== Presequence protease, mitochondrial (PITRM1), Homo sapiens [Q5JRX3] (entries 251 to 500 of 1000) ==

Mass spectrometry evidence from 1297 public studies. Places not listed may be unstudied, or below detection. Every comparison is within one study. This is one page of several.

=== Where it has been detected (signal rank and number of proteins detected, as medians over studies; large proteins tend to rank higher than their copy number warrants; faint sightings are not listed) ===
• MD55A3 cells  no. 1200 of 7700 (1 study)
• HFF-1 cells (Homo sapiens with Monkeypox virus)  no. 740 of 3000 (1 study)
• JeKo-1 cells  no. 1000 of 5500 (1 study)
• pleura  no. 1000 of 5500 (1 study)
• intestinal epithelial cell monolayers  no. 1000 of 5500 (1 study)
• ML-2 cells  no. 1000 of 5800 (1 study)
• SET-2 cells  no. 1100 of 5900 (1 study)
• KBM-7 cells  no. 1200 of 7500 (1 study)
• hTERT-BJ-5ta fibroblasts  no. 660 of 2300 (1 study)
• bone marrow stromal stem cells  no. 840 of 3700 (1 study)
• limbal epithelial stem cells  no. 890 of 4100 (1 study)
• QBI-293 cells  no. 1200 of 7000 (1 study)
• CHME3 cells  no. 850 of 3800 (1 study)
• endothelial colony forming cells  no. 1300 of 8300 (1 study)
• SK-BR-3 cells  no. 1000 of 5600 (1 study)
• WM239A cells  no. 1200 of 7200 (1 study)
• kidney cortex  no. 950 of 4600 (2 studies, 860 to 1000)
• coronary artery smooth muscle cells  no. 840 of 3600 (2 studies, 820 to 860)
• cartilage chondrocytes  no. 780 of 3100 (1 study)
• glioma stem cells  no. 1200 of 7000 (3 studies, 1000 to 1300)
• RS4;11 cells  no. 1100 of 5800 (1 study)
• HEK293T cells  no. 1000 of 5100 (46 studies, middle half 660 to 1400)
• ovarian carcinoma  no. 930 of 4400 (1 study)
• HK-2 cells (Homo sapiens with Severe acute respiratory syndrome coronavirus 2)  no. 930 of 4300 (1 study)
• MEG-01 cells  no. 1200 of 7300 (2 studies, 870 to 1500)
• peripheral blood AML blasts  no. 1100 of 5500 (1 study)
• SK-N-SH cells (Homo sapiens with Japanese encephalitis virus)  no. 800 of 3200 (1 study)
• SK-OV-3 cells  no. 940 of 4400 (4 studies, 870 to 2000)
• lung endothelial cells  no. 1300 of 8500 (1 study)
• SK-N-SH cells (Homo sapiens with West Nile virus)  no. 810 of 3200 (1 study)
• AsPC-1 cells  no. 900 of 4000 (3 studies, 680 to 1100)
• enteroids  no. 1100 of 6300 (1 study)
• adrenal gland  no. 1100 of 6300 (3 studies, 890 to 1600)
• HFFF-TERT fibroblasts (Homo sapiens with human cytomegalovirus)  no. 1100 of 5800 (1 study)
• skeletal muscle myotubes  no. 840 of 3400 (2 studies, 400 to 1300)
• OV81.2 cells  no. 1200 of 7200 (1 study)
• cholangiocytes  no. 1200 of 7500 (1 study)
• blood outgrowth endothelial cells  no. 1300 of 8300 (1 study)
• CA1 region of hippocampus  no. 1100 of 5300 (1 study)
• LM3 cells  no. 1000 of 5300 (1 study)
• SeAx cells  no. 850 of 3500 (1 study)
• pancreatic duct-like organoids  no. 1000 of 5200 (2 studies, 900 to 1200)
• UT-7 cells  no. 1100 of 5900 (1 study)
• breast cell lines  no. 700 of 2300 (1 study)
• HEK293T cells (Homo sapiens with Human immunodeficiency virus 2)  no. 410 of 810 (1 study)
• HEK293T cells (Homo sapiens with Severe acute respiratory syndrome coronavirus 2)  no. 1100 of 5200 (1 study)
• brain endothelial cells  no. 1300 of 8500 (1 study)
• mesenchymal stem cells  no. 1000 of 4800 (4 studies, 690 to 1300)
• PNT1A cells  no. 1100 of 5300 (1 study)
• kidney endothelial cells  no. 1400 of 8500 (1 study)
• OCI-AML2 cells  no. 1100 of 5200 (2 studies, 950 to 1200)
• A673 cells  no. 1100 of 5900 (2 studies, 950 to 1300)
• MIA PaCa-2 cells  no. 1100 of 5100 (13 studies, middle half 690 to 1200)
• RPMI-8226 cells  no. 1000 of 4900 (3 studies, 650 to 2300)
• MDA-MB-435 cells  no. 670 of 2000 (1 study)
• HBLAK cells  no. 730 of 2400 (1 study)
• CD4+CCR6+ T cells  no. 1000 of 5000 (1 study)
• NCI-H292 cells  no. 670 of 2000 (1 study)
• interventricular septum  no. 1100 of 5400 (1 study)
• HPNE cells  no. 1000 of 4900 (1 study)
• transplanted colon organoids  no. 1000 of 4700 (1 study)
• liver endothelial cells  no. 1400 of 8400 (1 study)
• OCI-AML5 cells  no. 1200 of 5900 (1 study)
• induced hepatocytes  no. 1200 of 5900 (1 study)
• dermal microvascular endothelial cells  no. 1200 of 6700 (2 studies, 680 to 1800)
• memory T cells  no. 1100 of 5500 (1 study)
• HEK293 cells  no. 1100 of 5500 (51 studies, middle half 710 to 1600)
• cardiac endothelial cells  no. 1400 of 8400 (1 study)
• induced regulatory T cells  no. 900 of 3500 (1 study)
• cerebral cortex  no. 1100 of 5500 (5 studies, 730 to 2200)
• pancreatic stellate cells  no. 790 of 2600 (2 studies, 570 to 1000)
• EA.hy926 cells  no. 1400 of 7900 (2 studies, 1100 to 1700)
• SGBS preadipocytes  no. 790 of 2600 (1 study)
• NCI-H23 cells  no. 1100 of 5400 (2 studies, 790 to 1500)
• NCI-H1975 cells  no. 1200 of 5500 (2 studies, 700 to 1600)
• BxPC-3 cells  no. 900 of 3400 (2 studies)
• iPSC-derived astrocytes  no. 1300 of 6800 (4 studies, 330 to 2400)
• LN-18 cells  no. 740 of 2300 (1 study)
• GAMG cells  no. 1300 of 7000 (2 studies, 1200 to 1500)
• BT-474 cells  no. 1200 of 5800 (4 studies, 250 to 1600)
• C3A cells  no. 940 of 3400 (1 study)
• left atrial appendage  no. 740 of 2200 (1 study)
• Ishikawa cells  no. 1200 of 5400 (2 studies, 440 to 1900)
• peripheral blood mononuclear cells  no. 1200 of 6100 (4 studies, 880 to 2000)
• ARPE-19 cells  no. 1300 of 6600 (2 studies, 1100 to 1500)
• T47D cells  no. 1000 of 4300 (8 studies, middle half 780 to 1400)
• umbilical vein endothelial cells  no. 1000 of 4100 (6 studies, 550 to 1400)
• A431 cells  no. 1400 of 7900 (3 studies, 1400 to 2700)
• N/TERT keratinocytes  no. 1100 of 4700 (1 study)
• T24 cells  no. 1300 of 6400 (2 studies, 730 to 1900)
• tumor-associated macrophages  no. 1100 of 4700 (2 studies, 840 to 1400)
• SW1710 cells  no. 820 of 2500 (1 study)
• A375R cells  no. 1200 of 5600 (1 study)
• differentiated neural progenitor cells  no. 1300 of 5900 (1 study)
• embryoid bodies  no. 1400 of 7200 (1 study)
• MUTZ-3 cells  no. 1100 of 4200 (1 study)
• NCH82 cells  no. 850 of 2600 (1 study)
• lymphoma cell lines  no. 1600 of 9100 (1 study)
• iPSC-derived microglia  no. 1300 of 6500 (3 studies, 1100 to 1900)
• NCI-H2030 cells  no. 1300 of 5600 (2 studies, 1000 to 1500)
• RERF-LC-KJ cells  no. 960 of 3300 (1 study)
• NB1 cells  no. 1500 of 8300 (2 studies, 430 to 2600)
• H441 cells  no. 1500 of 7600 (3 studies, 1300 to 2500)
• OECM-1 cells  no. 1400 of 6700 (1 study)
• iPSC-derived cardiomyocytes  no. 1300 of 6000 (7 studies, 820 to 3000)
• pancreatic cancer cells  no. 1300 of 6300 (3 studies, 800 to 2100)
• right atrial appendage  no. 1100 of 3900 (1 study)
• activated CD4+ T cells  no. 1000 of 3400 (1 study)
• SW1463 cells  no. 1600 of 8600 (1 study)
• leukemic stem/progenitor cells  no. 1500 of 7800 (1 study)
• Jurkat cells  no. 1400 of 6300 (16 studies, middle half 1200 to 1800)
• myotubes  no. 870 of 2500 (3 studies, 480 to 2100)
• KGN cells  no. 1100 of 4100 (3 studies, 530 to 1500)
• patient-derived tumoroids  no. 1400 of 6600 (1 study)
• hippocampus  no. 1100 of 4100 (4 studies, 710 to 1400)
• skin organoid epidermis  no. 1500 of 7100 (1 study)
• muscle-tendon tissue  no. 960 of 3000 (1 study)
• chronic lymphocytic leukemia cells  no. 1100 of 3800 (3 studies, 1000 to 2100)
• Ewing sarcoma xenograft tumors (Homo sapiens with Mus musculus)  no. 1300 of 5600 (1 study)
• LM2 cells  no. 1500 of 7400 (1 study)
• MM.1S cells  no. 1300 of 5600 (8 studies, middle half 1100 to 1600)
• skin-derived mast cells  no. 1100 of 4100 (1 study)
• H1944 cells  no. 920 of 2700 (1 study)
• U251 cells  no. 1300 of 5400 (3 studies, 1100 to 1600)
• SNU-387 cells  no. 1400 of 6300 (2 studies, 1100 to 1700)
• colorectal tumor  no. 1100 of 4000 (5 studies, 680 to 3400)
• LS1034 cells  no. 1600 of 7900 (1 study)
• skin fibroblasts  no. 1100 of 4100 (9 studies, middle half 610 to 1200)
• AML cells  no. 1400 of 5800 (4 studies, 930 to 2400)
• OCI-AML3 cells  no. 1200 of 4300 (3 studies, 1100 to 2700)
• PC-3 and PC-3M cells  no. 920 of 2600 (1 study)
• OCI cells  no. 960 of 2900 (1 study)
• JHOC-5 cells  no. 1500 of 6900 (2 studies, 1100 to 1900)
• colon organoids  no. 1200 of 4800 (2 studies, 1200 to 1300)
• 3D bone model  no. 1000 of 3300 (1 study)
• pancreatic stroma  no. 1300 of 5300 (1 study)
• MDA-MB-415 cells  no. 1100 of 4000 (1 study)
• MKN cells  no. 850 of 2200 (1 study)
• pheochromocytoma cells  no. 1100 of 3600 (1 study)
• Huh7 cells  no. 1500 of 7300 (10 studies, middle half 1200 to 2100)
• pancreas  no. 1200 of 4500 (5 studies, 880 to 2300)
• WPMY-1 cells  no. 1000 of 3100 (1 study)
• induced neurons  no. 1500 of 6700 (4 studies, 910 to 2200)
• mobilized peripheral blood CD34+ cells  no. 1700 of 8300 (1 study)
• HPAC cells  no. 900 of 2400 (3 studies, 840 to 1100)
• HUVEC-CS cells  no. 1400 of 5900 (1 study)
• B cells  no. 1300 of 4900 (2 studies, 660 to 1900)
• CuFi-5 cells  no. 1100 of 3700 (1 study)
• HT-29 cells  no. 1600 of 7100 (6 studies, 350 to 3000)
• naive T cells  no. 1400 of 5400 (1 study)
• MOLT-4 cells  no. 1400 of 5600 (2 studies, 1300 to 1500)
• MRC-5 cells  no. 1300 of 4700 (2 studies, 320 to 2200)
• lung microvascular endothelial cells  no. 1300 of 4600 (1 study)
• AC16 cells  no. 1500 of 6500 (2 studies)
• sensorimotor cortex  no. 1100 of 3200 (1 study)
• meninges  no. 920 of 2400 (1 study)
• colon goblet cells  no. 1500 of 6800 (1 study)
• DAOY cells  no. 1400 of 5900 (2 studies, 1000 to 1900)
• DU145 cells  no. 1500 of 6200 (2 studies, 1400 to 1600)
• bone marrow mesenchymal progenitor cells  no. 1100 of 3500 (1 study)
• MDA-MB-231 cells  no. 1300 of 4700 (34 studies, middle half 730 to 1700)
• AMO-1 cells  no. 1400 of 5300 (1 study)
• HCT116 cells  no. 1400 of 5400 (32 studies, middle half 870 to 1800)
• premotor cortex  no. 1200 of 3700 (1 study)
• alveolar type 2 epithelial cells  no. 970 of 2600 (1 study)
• regulatory T cells  no. 1100 of 3100 (1 study)
• iPSC-derived neuronal cells  no. 1700 of 7600 (1 study)
• SCC61 cells  no. 1100 of 3300 (1 study)
• glioblastoma primary cells  no. 1100 of 3200 (1 study)
• JSQ-3 cells  no. 1100 of 3300 (1 study)
• Panc-1 cells  no. 1500 of 5900 (7 studies, 530 to 2800)
• middle temporal gyrus  no. 1100 of 3200 (1 study)
• HEK293 Flp-In cells  no. 1800 of 8400 (1 study)
• lentoid bodies  no. 1800 of 8700 (1 study)
• RPTEC/TERT1 cells  no. 1100 of 3300 (2 studies, 1100 to 1200)
• PSN1 cells  no. 1800 of 8900 (1 study)
• glioblastoma cells  no. 1600 of 6400 (5 studies, 430 to 2000)
• Huh1 cells  no. 1500 of 5900 (2 studies, 590 to 2400)
• trophoblast stem cells  no. 1400 of 5200 (2 studies, 560 to 2300)
• monocyte-derived macrophages  no. 1200 of 3900 (10 studies, middle half 970 to 1500)
• pancreatic β-like cell spheroids  no. 950 of 2400 (1 study)
• breast tumor  no. 1300 of 4400 (6 studies, 590 to 1700)
• olfactory neuroepithelial cells  no. 1100 of 2900 (1 study)
• lymphoblastoid cells  no. 1200 of 3600 (2 studies, 810 to 1600)
• OE33 cells  no. 1300 of 4600 (2 studies, 720 to 1900)
• ACHN cells  no. 1200 of 3400 (1 study)
• left ventricle myocardium  no. 1000 of 2700 (2 studies, 750 to 1300)
• keratinocytes  no. 1300 of 4100 (6 studies, 760 to 1700)
• dorsolateral prefrontal cortex  no. 1100 of 2800 (1 study)
• OMM2.5 cells  no. 1100 of 3400 (1 study)
• embryonic stem cells  no. 1700 of 7100 (6 studies, 980 to 2600)
• KURAMOCHI cells  no. 1400 of 5100 (1 study)
• bone marrow  no. 1200 of 3800 (2 studies, 850 to 1600)
• conventional CD4+ T cells  no. 1100 of 3000 (1 study)
• A375 cells  no. 1500 of 5900 (12 studies, middle half 1200 to 2200)
• hippocampal graft (Homo sapiens with Mus musculus)  no. 1800 of 7600 (1 study)
• subcutaneous adipose tissue  no. 1300 of 3900 (3 studies, 1100 to 3000)
• CD4+ T cells  no. 1800 of 7700 (3 studies, 1600 to 1800)
• hepatocyte spheroids  no. 1100 of 3200 (3 studies, 820 to 1300)
• SQ20B cells  no. 1200 of 3200 (1 study)
• HK-2 cells  no. 1400 of 4600 (2 studies, 1200 to 1600)
• NCI-H660 cells  no. 2000 of 9500 (1 study)
• HAP1 cells  no. 1700 of 7000 (12 studies, middle half 1200 to 2100)
• colon mucosa  no. 1200 of 3700 (4 studies, 880 to 1300)
• iPSC-derived macrophages  no. 1400 of 4500 (4 studies, 900 to 2400)
• stem cell-derived cardiomyocyte aggregates  no. 1300 of 4000 (1 study)
• breast  no. 1300 of 4200 (2 studies, 1100 to 1600)
• kidney  no. 1300 of 3900 (5 studies, 760 to 2300)
• thoracic aorta  no. 1700 of 6800 (1 study)
• SK-HEP-1 cells  no. 1200 of 3600 (1 study)
• podocytes  no. 1100 of 2700 (2 studies, 780 to 1300)
• colon  no. 1400 of 4400 (7 studies, 520 to 2800)
• UM-UC-3 cells  no. 1300 of 4100 (2 studies)
• lung tumor  no. 1400 of 4700 (5 studies, 720 to 2000)
• pancreatic tumor  no. 1500 of 5100 (4 studies, 1200 to 1600)
• SKM-1 cells  no. 1600 of 6000 (1 study)
• cortical organoids  no. 1500 of 4900 (4 studies, 900 to 1800)
• hepatocyte-like cells  no. 1200 of 3300 (1 study)
• frontal cortex  no. 1300 of 3900 (4 studies, 780 to 2300)
• pancreatic tumor epithelium  no. 1200 of 3200 (1 study)
• hCMEC/D3 cells  no. 1600 of 5500 (2 studies, 1300 to 1900)
• LNCaP-abl cells  no. 910 of 1900 (1 study)
• myocardium  no. 1100 of 2800 (1 study)
• esophagus  no. 1400 of 4600 (4 studies, 780 to 1900)
• Caco-2 cells  no. 1500 of 4900 (6 studies, 610 to 2500)
• Capan-2 cells  no. 1300 of 3700 (2 studies, 1200 to 1400)
• aortic smooth muscle cells  no. 1500 of 5300 (1 study)
• articular chondrocytes  no. 1800 of 7200 (1 study)
• pelvis bone marrow  no. 1600 of 5500 (1 study)
• BT12 cells  no. 1000 of 2400 (1 study)
• skin tumor  no. 1700 of 6500 (1 study)
• A431/CCKBR cells  no. 1300 of 3500 (1 study)
• HepAD38 cells  no. 1400 of 4400 (1 study)
• primary hepatocytes  no. 1600 of 5400 (2 studies, 1400 to 1800)
• visceral adipose tissue  no. 1100 of 2500 (1 study)
• Ramos cells  no. 1600 of 5500 (4 studies, 1200 to 2200)
• hepatocytes  no. 1300 of 3500 (7 studies, 780 to 1700)
• heart  no. 1300 of 3500 (4 studies, 950 to 1600)
• AGS cells  no. 1600 of 5300 (3 studies, 1500 to 1700)
• monocyte-derived mature dendritic cells (Homo sapiens with Human alphaherpesvirus 1)  no. 1400 of 3900 (1 study)
• THP-1 macrophages  no. 1600 of 4900 (7 studies, 1100 to 2000)
• OVCAR-3 cells  no. 2100 of 8700 (2 studies, 1200 to 2900)
• ALL-SIL cells  no. 1300 of 3300 (1 study)
• HT-1080 cells  no. 1600 of 5000 (5 studies, 690 to 2300)
• THP-1 cells (Homo sapiens with Semliki Forest virus)  no. 1600 of 4900 (1 study)
• liver  no. 1500 of 4700 (20 studies, middle half 1200 to 2000)
• WaGa cells (Homo sapiens with Merkel cell polyomavirus)  no. 1500 of 4200 (1 study)
• 786-O cells  no. 1100 of 2200 (1 study)
• SUIT-2 cells  no. 1100 of 2300 (2 studies, 910 to 1300)
• PEER cells  no. 1300 of 3400 (1 study)